NLN – Neurolysin, mitochondrial, Sus scrofa

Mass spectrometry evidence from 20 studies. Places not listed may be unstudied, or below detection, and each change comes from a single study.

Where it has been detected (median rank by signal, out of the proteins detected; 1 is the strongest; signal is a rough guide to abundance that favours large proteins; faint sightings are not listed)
  anterior pituitary cells [#620 of 6400 (1 study)]
  pancreas [#1100 of 6500 (2 studies, 990 to 1100)]
  kidney [#870 of 3300 (1 study)]
  liver [#1000 of 3700 (2 studies, 870 to 1200)]
  pancreatic ductal organoids [#1600 of 8300 (1 study)]
  endometrium [#1300 of 5100 (1 study)]
  oocytes [#780 of 1700 (1 study)]
  IPEC-J2 cells (Sus scrofa with Salmonella enterica) [#960 of 2100 (1 study)]
  longissimus dorsi muscle [#1600 of 5100 (1 study)]
  pituitary gland [#1900 of 6400 (1 study)]
  IPEC-J2 cells [#1100 of 2000 (1 study)]
  cerebral cortex [#1600 of 4600 (1 study)]
  caudate nucleus [#1800 of 5100 (1 study)]
  heart [#1300 of 2400 (1 study)]
  fermented sausage (Sus scrofa with Lactococcus lactis) [#1200 of 1900 (1 study)]
  heart left ventricle [#1900 of 3500 (1 study)]
  duodenum [#2000 of 3500 (1 study)]
  skeletal muscle [#2000 of 3000 (1 study)]
  stomach pylorus [#2000 of 3000 (1 study)]
  lung [#3100 of 6100 (1 study)]

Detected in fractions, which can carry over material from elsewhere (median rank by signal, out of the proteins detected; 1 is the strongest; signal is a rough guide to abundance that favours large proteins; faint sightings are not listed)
  liver, cytosol [#340 of 1300 (1 study)]

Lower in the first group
  6 months vs 0 months old, small-body Lijiang pigs — longissimus dorsi muscle of small-body Lijiang pigs — 1.9x (n=3)